# SLC35F5, Solute carrier family 35 member F5 in Homo sapiens

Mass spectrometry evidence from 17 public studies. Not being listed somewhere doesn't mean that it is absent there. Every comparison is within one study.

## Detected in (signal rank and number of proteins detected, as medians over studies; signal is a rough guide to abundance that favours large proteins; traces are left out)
intestinal organoid monolayers (Homo sapiens with microbial community)  rank 3300 of 6300 (1 study)
proximal tubular epithelial cells  rank 3800 of 6400 (1 study)
colon organoids  rank 4200 of 7400 (1 study)
SK-MEL-28 cells  rank 6300 of 11000 (1 study)
PC-3 cells  rank 5800 of 9000 (1 study)
Huh7 cells  rank 6800 of 10000 (2 studies)
1321N1 cells  rank 7600 of 11000 (1 study)

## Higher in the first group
6 Gy irradiation (48 h) vs untreated, in PBRM1 knockout cells — human 1BR3-hTERT immortalized fibroblasts — 1.8× (n=2)
differentiated cells vs stem cells — differentiated epithelial cells of human colon organoids grown in vitro vs stem cells of human colon organoids grown in vitro — 2.4× (n=3)
conversion into adipocyte-like cells vs non-converted fibroblasts — normal human dermal fibroblasts cultured in vitro — quantified only in Adipocyte-like (n=6)
Torin2 (24 h) vs DMSO — human HMC3 microglial cells — 4.5× (n=3)
10 mM FAC vs untreated — human Huh7 hepatoma cells — 1.5× (n=4)
8 uM Bortezomib (4 h) vs untreated, proliferative cells — human IMR90 lung fibroblasts — 1.5× (n=4)
10 nM R1881 vs ethanol vehicle — human LNCaP cells grown in charcoal-stripped serum medium — 1.6× (n=3)
IFN-γ (48 h) vs no IFN-γ, both with PTP4A1 siRNA — human NCI-H1944 lung adenocarcinoma cells — 1.4× (n=3)
RMC-7977 (168 h) vs DMSO — human PANC-1 pancreatic cancer cells — 1.8× (n=3)

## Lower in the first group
large cell neuroendocrine carcinoma vs adenocarcinoma — early-stage non-small cell lung cancer tumours — 1.3× (n=10)
compound T (48 h) vs DMSO — human PC3 cells — quantified only in PC3 DMSO (n=3)
10 µM TBBPA vs DMSO (8 days) — in vitro differentiated human SGBS adipocytes — quantified only in DMSO 8 days (n=4)
10 µM TCBPA vs DMSO (8 days) — in vitro differentiated human SGBS adipocytes — 2.1× (n=4)
TBXT-inhibiting DARPin D4 vs control DARPin E3_5, both with non-targeting sgRNA — human UM-Chor1 chordoma cells expressing Cas9 — 1.5× (n=3)
TBXT-inhibiting DARPin D4 vs control DARPin E3_5, both with IGFBP3 knockout — human UM-Chor1 chordoma cells expressing Cas9 — 1.8× (n=3)

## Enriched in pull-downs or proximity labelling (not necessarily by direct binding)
Kir2.1 Δ314-315 mutant BioID vs transmembrane control BioID — BirA*-FLAG bait BioID streptavidin pull-downs from human Flp-In T-REx 293 cells — quantified only in Kir2.1 mutant (n=3)